gas2 1,3-beta-glucanosyltransferase gas2 in Schizosaccharomyces pombe

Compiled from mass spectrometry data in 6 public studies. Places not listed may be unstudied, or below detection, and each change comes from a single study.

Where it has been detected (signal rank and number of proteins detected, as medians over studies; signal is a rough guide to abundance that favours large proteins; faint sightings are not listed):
* cultured cells [rank 610 of 1800 (4 studies, 240 to 1300)]

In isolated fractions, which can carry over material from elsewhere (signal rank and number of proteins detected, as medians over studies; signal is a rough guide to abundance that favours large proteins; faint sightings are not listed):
* cultured cells, culture medium [rank 1 of 2800 (1 study)]

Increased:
* phosphate starvation for 12 h vs phosphate-replete medium — culture medium of Schizosaccharomyces pombe cells grown in defined synthetic medium for 12 h — 2.3-fold (n=3)

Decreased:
* thiamine (3 h, slp1 repression) vs no thiamine (3 h) — fission yeast p41-nmt1:slp1 cells grown in EMM — 1.7-fold (n=4)
* thiamine (4 h, slp1 repression) vs 0 h — fission yeast p41-nmt1:slp1 cells grown in EMM — 2-fold (n=4)
* thiamine (5 h, slp1 repression) vs 0 h — fission yeast p41-nmt1:slp1 cells grown in EMM — 2.1-fold (n=4)
* thiamine (6 h, slp1 repression) vs 0 h — fission yeast p41-nmt1:slp1 cells grown in EMM — 2.9-fold (n=4)
* phosphate-free medium for 24 h vs before starvation — Schizosaccharomyces pombe whole-cell lysates — 2.8-fold